Equus caballus PEA15 – Astrocytic phosphoprotein PEA-15 [A0A9L0RCQ7]

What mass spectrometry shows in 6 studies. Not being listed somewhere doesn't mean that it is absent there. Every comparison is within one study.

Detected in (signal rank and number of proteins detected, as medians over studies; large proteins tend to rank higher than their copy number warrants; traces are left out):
• right atrium	no. 680 of 3900 (2 studies, 390 to 970)
• left ventricle	no. 790 of 3600 (2 studies, 520 to 1100)
• left atrium	no. 740 of 3100 (3 studies, 400 to 950)
• right ventricle	no. 1100 of 4600 (1 study)
• endometrium	no. 960 of 2000 (1 study)
• deep digital flexor tendon	no. 2100 of 3900 (1 study)
• common digital extensor tendon	no. 2000 of 3800 (1 study)
• superficial digital flexor tendon	no. 2200 of 4600 (1 study)
• myofibroblasts	no. 2000 of 3200 (1 study)